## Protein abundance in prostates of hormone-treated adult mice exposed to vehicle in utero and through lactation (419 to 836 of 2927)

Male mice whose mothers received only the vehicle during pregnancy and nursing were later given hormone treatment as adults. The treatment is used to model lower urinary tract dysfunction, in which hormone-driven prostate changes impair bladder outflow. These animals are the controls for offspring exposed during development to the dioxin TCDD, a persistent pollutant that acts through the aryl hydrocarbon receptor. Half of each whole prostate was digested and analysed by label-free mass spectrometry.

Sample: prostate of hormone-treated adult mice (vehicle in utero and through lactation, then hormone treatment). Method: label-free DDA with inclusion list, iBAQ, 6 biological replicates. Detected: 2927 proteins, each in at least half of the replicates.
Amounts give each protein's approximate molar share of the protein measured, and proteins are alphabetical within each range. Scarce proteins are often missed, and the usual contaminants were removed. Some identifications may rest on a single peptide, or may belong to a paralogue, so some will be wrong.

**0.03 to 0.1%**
• A2A4G1
• Acadm, Medium-chain specific acyl-CoA dehydrogenase, mitochondrial
• Adh5, Alcohol dehydrogenase class-3
• Aldh7a1, Alpha-aminoadipic semialdehyde dehydrogenase
• Anp32a, Acidic leucine-rich nuclear phosphoprotein 32 family member A
• Anp32b, Acidic leucine-rich nuclear phosphoprotein 32 family member B
• Anxa7, Annexin A7
• Apoa4, Apolipoprotein A-IV
• Arpc4, Actin-related protein 2/3 complex subunit 4
• Atp5mg, ATP synthase F(0) complex subunit g, mitochondrial
• Atp5pb, ATP synthase peripheral stalk subunit b, mitochondrial
• Banf1, Barrier-to-autointegration factor
• Capza2, F-actin-capping protein subunit alpha-2
• Ddost, Dolichyl-diphosphooligosaccharide--protein glycosyltransferase 48 kDa subunit
• Echs1, Enoyl-CoA hydratase, mitochondrial
• Ehd2, EH domain-containing protein 2
• Esd, S-formylglutathione hydrolase
• Gnai2, Guanine nucleotide-binding protein G(i) subunit alpha-2
• Grhpr, Glyoxylate reductase/hydroxypyruvate reductase
• Gsta1, Glutathione S-transferase A1
• H2az2, Histone H2A.V
• Hadh, Hydroxyacyl-coenzyme A dehydrogenase, mitochondrial
• Hnrnpu, Heterogeneous nuclear ribonucleoprotein U
• Hsd17b10, 3-hydroxyacyl-CoA dehydrogenase type-2
• Hsp90aa1, Heat shock protein HSP 90-alpha
• Hspa4, Heat shock 70 kDa protein 4
• Hspa9, Stress-70 protein, mitochondrial
• Krt7, Keratin, type II cytoskeletal 7
• Ldhb, L-lactate dehydrogenase B chain
• Lrrc59, Leucine-rich repeat-containing protein 59
• Mtarc2, Mitochondrial amidoxime reducing component 2
• Mtpn, Myotrophin
• Myl12b, Myosin regulatory light chain 12B
• Mylk, Myosin light chain kinase, smooth muscle
• Nans, N-acetylneuraminate-9-phosphate synthase
• Nucb1, Nucleobindin-1
• Pa2g4, Proliferation-associated protein 2G4
• Pate14, Prostate and testis expressed protein 14
• Pdhb, Pyruvate dehydrogenase E1 component subunit beta, mitochondrial
• Pgls, 6-phosphogluconolactonase
• Pgm1, Phosphoglucomutase-1
• Psma3, Proteasome subunit alpha type-3
• Psmb6, Proteasome subunit beta type-6
• Psmb7, Proteasome subunit beta type-7
• Ptgr1, Prostaglandin reductase 1
• Pura, Transcriptional activator protein Pur-alpha
• Rab1b, Ras-related protein Rab-1B
• Rab2a, Ras-related protein Rab-2A
• Rab5c, Ras-related protein Rab-5C
• Rpl36a, Large ribosomal subunit protein eL42
• Rps23, Small ribosomal subunit protein uS12
• Rps24, Small ribosomal subunit protein eS24
• Rps29, Small ribosomal subunit protein uS14
• Sdha, Succinate dehydrogenase [ubiquinone] flavoprotein subunit, mitochondrial
• Sdhb, Succinate dehydrogenase [ubiquinone] iron-sulfur subunit, mitochondrial
• Sec22b, Vesicle-trafficking protein SEC22b
• Sec61a1, Protein transport protein Sec61 subunit alpha isoform 1
• Sec61g, Protein transport protein Sec61 subunit gamma
• Sh3bgrl3, SH3 domain-binding glutamic acid-rich-like protein 3
• Slc25a3, Solute carrier family 25 member 3
• Srsf2, Serine/arginine-rich splicing factor 2
• Ssr4, Translocon-associated protein subunit delta
• Sucla2, Succinate--CoA ligase [ADP-forming] subunit beta, mitochondrial
• Suclg1, Succinate--CoA ligase [ADP/GDP-forming] subunit alpha, mitochondrial
• Tln1, Talin-1
• Tmed2, Transmembrane emp24 domain-containing protein 2
• Tpd52, Tumor protein D52
• Wdr1, WD repeat-containing protein 1
• Wfdc3, WAP four-disulfide core domain protein 3

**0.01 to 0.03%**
• Acads, Short-chain specific acyl-CoA dehydrogenase, mitochondrial
• Acadvl, Very long-chain specific acyl-CoA dehydrogenase, mitochondrial
• Acly, ATP-citrate synthase
• Acot1, Acyl-coenzyme A thioesterase 1
• Acot13, Acyl-coenzyme A thioesterase 13
• Actr2, Actin-related protein 2
• Actr3, Actin-related protein 3
• Aimp1, Aminoacyl tRNA synthase complex-interacting multifunctional protein 1
• Ak1, Adenylate kinase isoenzyme 1
• Ak2, Adenylate kinase 2, mitochondrial
• Ak3, GTP:AMP phosphotransferase AK3, mitochondrial
• Aldh9a1, 4-trimethylaminobutyraldehyde dehydrogenase
• Anpep, Aminopeptidase N
• Anxa13, Annexin A13
• Anxa3, Annexin A3
• Aoc1, Diamine oxidase [copper-containing]
• Ap1b1, AP-1 complex subunit beta-1
• Apoc1, Apolipoprotein C-I
• Apoe, Apolipoprotein E
• Aqp1, Aquaporin-1
• Arf6, ADP-ribosylation factor 6
• Arl6ip5, PRA1 family protein 3
• Arl8b, ADP-ribosylation factor-like protein 8B
• Arpc1b, Actin-related protein 2/3 complex subunit 1B
• Arpc2, Actin-related protein 2/3 complex subunit 2
• Asl, Argininosuccinate lyase
• Asrgl1, Isoaspartyl peptidase/L-asparaginase
• Atp5if1, ATPase inhibitor, mitochondrial
• Atp6v1e1, V-type proton ATPase subunit E 1
• Atp6v1g1, V-type proton ATPase subunit G 1
• Basp1, Brain acid soluble protein 1
• Bgn, Biglycan
• Blvrb, Flavin reductase (NADPH)
• Bpgm, Bisphosphoglycerate mutase
• Bpnt1, 3'(2'),5'-bisphosphate nucleotidase 1
• Bsg, Basigin
• Btf3l4, Transcription factor BTF3 homolog 4
• C1rb, Complement C1r-B subcomponent
• C3, Complement C3
• Calu, Calumenin
• Cap1, Adenylyl cyclase-associated protein 1
• Capg, Macrophage-capping protein
• Capns1, Calpain small subunit 1
• Capzb, F-actin-capping protein subunit beta
• Casq1, Calsequestrin-1
• Cbx3, Chromobox protein homolog 3
• Cct2, T-complex protein 1 subunit beta
• Cct3, T-complex protein 1 subunit gamma
• Cct4, T-complex protein 1 subunit delta
• Cct5, T-complex protein 1 subunit epsilon
• Cct6a, T-complex protein 1 subunit zeta
• Cct7, T-complex protein 1 subunit eta
• Cct8, T-complex protein 1 subunit theta
• Cd36, Platelet glycoprotein 4
• Cd81, CD81 antigen
• Cd9, CD9 antigen
• Cdo1, Cysteine dioxygenase type 1
• Ces1c, Carboxylesterase 1C
• Ces1d, Carboxylesterase 1D
• Cfl2, Cofilin-2
• Chchd2, Coiled-coil-helix-coiled-coil-helix domain-containing protein 2
• Chmp4b, Charged multivesicular body protein 4b
• Ckap4, Cytoskeleton-associated protein 4
• Cldn7, Claudin-7
• Clic4, Chloride intracellular channel protein 4
• Cltb, Clathrin light chain B
• Cnbp, CCHC-type zinc finger nucleic acid binding protein
• Cndp2, Cytosolic non-specific dipeptidase
• Cnn3, Calponin-3
• Cnpy2, Protein canopy homolog 2
• Copa, Coatomer subunit alpha
• Copb1, Coatomer subunit beta
• Copb2, Coatomer subunit beta'
• Cope, Coatomer subunit epsilon
• Copg1, Coatomer subunit gamma-1
• Cox7a1, Cytochrome c oxidase subunit 7A1, mitochondrial
• Cpe, Carboxypeptidase E
• Cpq, Carboxypeptidase Q
• Cryl1, Lambda-crystallin homolog
• Ctnna1, Catenin alpha-1
• Cyc1, Cytochrome c1, heme protein, mitochondrial
• Dars1, Aspartate--tRNA ligase, cytoplasmic
• Dctn2, Dynactin subunit 2
• Dcxr, L-xylulose reductase
• Ddx39b, Spliceosome RNA helicase Ddx39b
• Ddx5, Probable ATP-dependent RNA helicase DDX5
• Decr1, 2,4-dienoyl-CoA reductase [(3E)-enoyl-CoA-producing], mitochondrial
• Defa20, Alpha-defensin 20
• Dlat, Dihydrolipoyllysine-residue acetyltransferase component of pyruvate dehydrogenase complex, mitochondrial
• Dld, Dihydrolipoyl dehydrogenase, mitochondrial
• Dlst, Dihydrolipoyllysine-residue succinyltransferase component of 2-oxoglutarate dehydrogenase complex, mitochondrial
• Dnajb11, DnaJ homolog subfamily B member 11
• Dnpep, Aspartyl aminopeptidase
• Dpm3, Dolichol-phosphate mannosyltransferase subunit 3
• Dpt, Dermatopontin
• Dpysl3, Dihydropyrimidinase-related protein 3
• Dynll1, Dynein light chain 1, cytoplasmic
• Ebp, 3-beta-hydroxysteroid-Delta(8),Delta(7)-isomerase
• Eif2s2, Eukaryotic translation initiation factor 2 subunit 2
• Eif2s3x, Eukaryotic translation initiation factor 2 subunit 3, X-linked
• Eif3f, Eukaryotic translation initiation factor 3 subunit F
• Eif3j1, Eukaryotic translation initiation factor 3 subunit J-A
• Eif4h, Eukaryotic translation initiation factor 4H
• Elob, Elongin-B
• Eloc, Elongin-C
• Epcam, Epithelial cell adhesion molecule
• Ephx1, Epoxide hydrolase 1
• Eprs1, Bifunctional glutamate/proline--tRNA ligase
• Ergic1, Endoplasmic reticulum-Golgi intermediate compartment protein 1
• Erlin2, Erlin-2
• Fabp3, Fatty acid-binding protein, heart
• Fam3d, Protein FAM3D
• Fbp1, Fructose-1,6-bisphosphatase 1
• Fga, Fibrinogen alpha chain
• Fgb, Fibrinogen beta chain
• Fgg, Fibrinogen gamma chain
• Fh, Fumarate hydratase, mitochondrial
• Fis1, Mitochondrial fission 1 protein
• Fkbp11, Peptidyl-prolyl cis-trans isomerase FKBP11
• Fkbp3, Peptidyl-prolyl cis-trans isomerase FKBP3
• Fkbp4, Peptidyl-prolyl cis-trans isomerase FKBP4
• G6pdx, Glucose-6-phosphate 1-dehydrogenase X
• Ganab, Neutral alpha-glucosidase AB
• Gatd3, Glutamine amidotransferase-like class 1 domain-containing protein 3, mitochondrial
• Gc, Vitamin D-binding protein
• Gdi1, Rab GDP dissociation inhibitor alpha
• Glg1, Golgi apparatus protein 1
• Glo1, Lactoylglutathione lyase
• Glod4, Glyoxalase domain-containing protein 4
• Glud1, Glutamate dehydrogenase 1, mitochondrial
• Gmds, GDP-mannose 4,6 dehydratase
• Gmppb, Mannose-1-phosphate guanylyltransferase catalytic subunit beta
• Gnb2, Guanine nucleotide-binding protein G(I)/G(S)/G(T) subunit beta-2
• Gng5, Guanine nucleotide-binding protein G(I)/G(S)/G(O) subunit gamma-5
• Gorasp2, Golgi reassembly-stacking protein 2
• Got1, Aspartate aminotransferase, cytoplasmic
• Gsr, Glutathione reductase, mitochondrial
• Gsta4, Glutathione S-transferase A4
• Gsto1, Glutathione S-transferase omega-1
• Gstt3, Glutathione S-transferase theta-3
• Gstz1, Maleylacetoacetate isomerase
• H1-1, Histone H1.1
• Hdlbp, Vigilin
• Hibadh, 3-hydroxyisobutyrate dehydrogenase, mitochondrial
• Hist1h2bp, Histone H2B type 1-P
• Hnrnpa0, Heterogeneous nuclear ribonucleoprotein A0
• Hnrnpa1, Heterogeneous nuclear ribonucleoprotein A1
• Hnrnpab, Heterogeneous nuclear ribonucleoprotein A/B
• Hnrnpc, Heterogeneous nuclear ribonucleoproteins C1/C2
• Hnrnpf, Heterogeneous nuclear ribonucleoprotein F
• Hnrnph1, Heterogeneous nuclear ribonucleoprotein H
• Hnrnpl, Heterogeneous nuclear ribonucleoprotein L
• Hnrnpm, Heterogeneous nuclear ribonucleoprotein M
• Hp1bp3, Heterochromatin protein 1-binding protein 3
• Hpcal1, Hippocalcin-like protein 1
• Hsd17b11, Estradiol 17-beta-dehydrogenase 11
• Hsd17b12, Very-long-chain 3-oxoacyl-CoA reductase
• Hspb6, Heat shock protein beta-6
• Idh1, Isocitrate dehydrogenase [NADP] cytoplasmic
• Idh2, Isocitrate dehydrogenase [NADP], mitochondrial
• Idh3a, Isocitrate dehydrogenase [NAD] subunit alpha, mitochondrial
• Ier3ip1, Immediate early response 3-interacting protein 1
• Ighg2b, Immunoglobulin heavy constant gamma 2B
• Ilk, Scaffold protein ILK
• Immt, MICOS complex subunit Mic60
• Impa1, Inositol monophosphatase 1
• Iqgap2, Ras GTPase-activating-like protein IQGAP2
• Itga3, Integrin alpha-3
• Itgb1, Integrin beta-1
• Ivd, Isovaleryl-CoA dehydrogenase, mitochondrial
• Kgd4, Alpha-ketoglutarate dehydrogenase component 4
• Kng1, Kininogen-1
• Lap3, Cytosol aminopeptidase
• Lcp1, Plastin-2
• Lman1, Protein ERGIC-53
• Lman2, Vesicular integral-membrane protein VIP36
• Lmnb1, Lamin-B1
• Lpp, Lipoma-preferred partner homolog
• Lta4h, Leukotriene A-4 hydrolase
• Macroh2a1, Core histone macro-H2A.1
• Man1a1, Mannosyl-oligosaccharide 1,2-alpha-mannosidase IA
• Memo1, Protein MEMO1
• Mesd, LRP chaperone MESD
• Mlec, Malectin
• Mme, Neprilysin
• Msn, Moesin
• mt-Co3, Cytochrome c oxidase subunit 3
• mt-Nd3, NADH-ubiquinone oxidoreductase chain 3
• Mtch2, Mitochondrial carrier homolog 2
• Mug1, Murinoglobulin-1
• Mydgf, Myeloid-derived growth factor
• Naga, Alpha-N-acetylgalactosaminidase
• Napa, Alpha-soluble NSF attachment protein
• Nars1, Asparagine--tRNA ligase, cytoplasmic
• Naxd, ATP-dependent (S)-NAD(P)H-hydrate dehydratase
• Ncl, Nucleolin
• Ndufa12, NADH dehydrogenase [ubiquinone] 1 alpha subcomplex subunit 12
• Ndufa13, NADH dehydrogenase [ubiquinone] 1 alpha subcomplex subunit 13
• Ndufa2, NADH dehydrogenase [ubiquinone] 1 alpha subcomplex subunit 2
• Ndufa6, NADH dehydrogenase [ubiquinone] 1 alpha subcomplex subunit 6
• Ndufa7, NADH dehydrogenase [ubiquinone] 1 alpha subcomplex subunit 7
• Ndufa8, NADH dehydrogenase [ubiquinone] 1 alpha subcomplex subunit 8
• Ndufab1, Acyl carrier protein, mitochondrial
• Ndufb10, NADH dehydrogenase [ubiquinone] 1 beta subcomplex subunit 10
• Ndufb11, NADH dehydrogenase [ubiquinone] 1 beta subcomplex subunit 11, mitochondrial
• Ndufb3, NADH dehydrogenase [ubiquinone] 1 beta subcomplex subunit 3
• Ndufb4, NADH dehydrogenase [ubiquinone] 1 beta subcomplex subunit 4
• Ndufc2, NADH dehydrogenase [ubiquinone] 1 subunit C2
• Ndufs1, NADH-ubiquinone oxidoreductase 75 kDa subunit, mitochondrial
• Ndufs6, NADH dehydrogenase [ubiquinone] iron-sulfur protein 6, mitochondrial
• Ndufv1, NADH dehydrogenase [ubiquinone] flavoprotein 1, mitochondrial
• Nutf2, Nuclear transport factor 2
• Oat, Ornithine aminotransferase, mitochondrial
• Ogdh, 2-oxoglutarate dehydrogenase complex component E1
• Oxct1, Succinyl-CoA:3-ketoacid coenzyme A transferase 1, mitochondrial
• P01864, Ig gamma-2A chain C region secreted form
• P01878, Ig alpha chain C region
• Pabpc1, Polyadenylate-binding protein 1
• Parva, Alpha-parvin
• Pc, Pyruvate carboxylase, mitochondrial
• Pcbp2, Poly(rC)-binding protein 2
• Pcp4l1, Purkinje cell protein 4-like protein 1
• Pdcd4, Programmed cell death protein 4
• Pdcd6ip, Programmed cell death 6-interacting protein
• Pdha1, Pyruvate dehydrogenase E1 component subunit alpha, somatic form, mitochondrial
• Pfkm, ATP-dependent 6-phosphofructokinase, muscle type
• Pfn2, Profilin-2
• Pgap2, Acyltransferase PGAP2
• Pgm5, Phosphoglucomutase-like protein 5
• Phb1, Prohibitin 1
• Phb2, Prohibitin-2
• Plin1, Perilipin-1
• Plin3, Perilipin-3
• Pnp, Purine nucleoside phosphorylase
• Ppp1cb, Serine/threonine-protein phosphatase PP1-beta catalytic subunit
• Ppp1r12a, Protein phosphatase 1 regulatory subunit 12A
• Ppp2r1a, Serine/threonine-protein phosphatase 2A 65 kDa regulatory subunit A alpha isoform
• Prdx3, Thioredoxin-dependent peroxide reductase, mitochondrial
• Prelp, Prolargin
• Psap, Prosaposin
• Psca, Prostate stem cell antigen
• Psma1, Proteasome subunit alpha type-1
• Psma2, Proteasome subunit alpha type-2
• Psmb2, Proteasome subunit beta type-2
• Psmb3, Proteasome subunit beta type-3
• Psmb4, Proteasome subunit beta type-4
• Psmb5, Proteasome subunit beta type-5
• Psmc2, 26S proteasome regulatory subunit 7
• Psmc5, 26S proteasome regulatory subunit 8
• Psmd13, 26S proteasome non-ATPase regulatory subunit 13
• Psme1, Proteasome activator complex subunit 1
• Ptbp1, Polypyrimidine tract-binding protein 1
• Ptges3, Prostaglandin E synthase 3
• Purb, Transcriptional regulator protein Pur-beta
• Pycr2, Pyrroline-5-carboxylate reductase 2
• Pygb, Glycogen phosphorylase, brain form
• Pzp, Pregnancy zone protein
• Q91V76, Ester hydrolase C11orf54 homolog
• Qdpr, Dihydropteridine reductase
• Rad23b, UV excision repair protein RAD23 homolog B
• Ranbp1, Ran-specific GTPase-activating protein
• Rars1, Arginine--tRNA ligase, cytoplasmic
• Rer1, Protein RER1
• Rida, 2-iminobutanoate/2-iminopropanoate deaminase
• Rpl27a, Large ribosomal subunit protein uL15
• Rpl29, Large ribosomal subunit protein eL29
• Rpl37a, Large ribosomal subunit protein eL43
• Rps27l, Small ribosomal subunit protein eS27-like
• Rrbp1, Ribosome-binding protein 1
• S100a11, Protein S100-A11
• S100a4, Protein S100-A4
• Sars1, Serine--tRNA ligase, cytoplasmic
• Scp2, Sterol carrier protein 2
• Sec13, Protein SEC13 homolog
• Sec23b, Protein transport protein Sec23B
• Sec31a, Protein transport protein Sec31A
• Selenbp1, Methanethiol oxidase
• Serbp1, SERPINE1 mRNA-binding protein 1
• Serpina1b, Alpha-1-antitrypsin 1-2
• Serpinc1, Antithrombin-III
• Serpinh1, Serpin H1
• Set, Protein SET
• Sfpq, Splicing factor, proline- and glutamine-rich
• Sgta, Small glutamine-rich tetratricopeptide repeat-containing protein alpha
• Skp1, S-phase kinase-associated protein 1
• Slc12a2, Solute carrier family 12 member 2
• Slc25a1, Tricarboxylate transport protein, mitochondrial
• Slc25a11, Mitochondrial 2-oxoglutarate/malate carrier protein
• Slc3a2, Amino acid transporter heavy chain SLC3A2
• Smtn, Smoothelin
• Snd1, Staphylococcal nuclease domain-containing protein 1
• Snrpd2, Small nuclear ribonucleoprotein Sm D2
• Snrpd3, Small nuclear ribonucleoprotein Sm D3
• Snu13, NHP2-like protein 1
• Snx3, Sorting nexin-3
• Sod2, Superoxide dismutase [Mn], mitochondrial
• Spcs1, Signal peptidase complex subunit 1
• Spcs2, Signal peptidase complex subunit 2
• Spr, Sepiapterin reductase
• Sptan1, Spectrin alpha chain, non-erythrocytic 1
• Sptbn1, Spectrin beta chain, non-erythrocytic 1
• Sri, Sorcin
• Srm, Spermidine synthase
• Srsf1, Serine/arginine-rich splicing factor 1
• Ssr1, Translocon-associated protein subunit alpha
• Ssr3, Translocon-associated protein subunit gamma
• Stard10, START domain-containing protein 10
• Stat5a, Signal transducer and activator of transcription 5A
• Stip1, Stress-induced-phosphoprotein 1
• Stt3a, Dolichyl-diphosphooligosaccharide--protein glycosyltransferase subunit STT3A
• Sub1, Activated RNA polymerase II transcriptional coactivator p15
• Sumo2, Small ubiquitin-related modifier 2
• Surf4, Surfeit locus protein 4
• Synm, Synemin
• Sypl1, Synaptophysin-like protein 1
• Tardbp, TAR DNA-binding protein 43
• Tcp1, T-complex protein 1 subunit alpha
• Tecr, Very-long-chain enoyl-CoA reductase
• Timm13, Mitochondrial import inner membrane translocase subunit Tim13
• Tmed4, Transmembrane emp24 domain-containing protein 4
• Tmem109, Voltage-gated monoatomic cation channel TMEM109
• Tmsb4x, Thymosin beta-4
• Tnnc2, Troponin C, skeletal muscle
• Tpd52l2, Tumor protein D54
• Tpm4, Tropomyosin alpha-4 chain
• Tst, Thiosulfate sulfurtransferase
• Tuba4a, Tubulin alpha-4A chain
• Tubb2a, Tubulin beta-2A chain
• Tufm, Elongation factor Tu, mitochondrial
• Txndc17, Thioredoxin domain-containing protein 17
• Txndc5, Thioredoxin domain-containing protein 5
• Txnl1, Thioredoxin-like protein 1
• Ube2d3, Ubiquitin-conjugating enzyme E2 D3
• Ube2l3, Ubiquitin-conjugating enzyme E2 L3
• Ube2m, NEDD8-conjugating enzyme Ubc12
• Ube2v1, Ubiquitin-conjugating enzyme E2 variant 1
• Uchl1, Ubiquitin carboxyl-terminal hydrolase isozyme L1
• Ucp1, Mitochondrial brown fat uncoupling protein 1
• Uggt1, UDP-glucose:glycoprotein glucosyltransferase 1
• Ugp2, UTP--glucose-1-phosphate uridylyltransferase
• Uqcrq, Cytochrome b-c1 complex subunit 8
• Uso1, General vesicular transport factor p115
• Vamp3, Vesicle-associated membrane protein 3
• Vapa, Vesicle-associated membrane protein-associated protein A
• Vapb, Vesicle-associated membrane protein-associated protein B
• Vars1, Valine--tRNA ligase
• Vat1, Synaptic vesicle membrane protein VAT-1 homolog
• Vdac3, Non-selective voltage-gated ion channel VDAC3
• Vkorc1, Vitamin K epoxide reductase complex subunit 1